# Ig-like domain-containing protein (CELE_K11B4.1) in Caenorhabditis elegans

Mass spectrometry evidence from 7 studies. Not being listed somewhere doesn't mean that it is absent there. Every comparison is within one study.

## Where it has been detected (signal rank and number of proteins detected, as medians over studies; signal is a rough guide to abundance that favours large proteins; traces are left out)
- whole organism — rank 1100 of 4100 (2 studies, 860 to 1400)
- young adult — rank 1400 of 5400 (1 study)
- larva — rank 1200 of 3300 (1 study)
- whole body — rank 2000 of 5100 (3 studies, 1600 to 2300)
- dauer larva — rank 2000 of 3100 (1 study)

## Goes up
- whole daf-2(e1370) mutant Caenorhabditis elegans larvae; L3 larvae (exiting dauer) vs dauer larvae: 3.7x (n=3)

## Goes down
- whole adult C. elegans worms; day 5 vs day 1 of adulthood, wild type: 2.2x (n=4)
- whole adult C. elegans worms; day 15 vs day 1 of adulthood, wild type: 1.6x (n=4)
- whole adult Caenorhabditis elegans worms fed E. coli HT115; adult day 12 vs adult day 2, both control RNAi: 1.8x (n=5)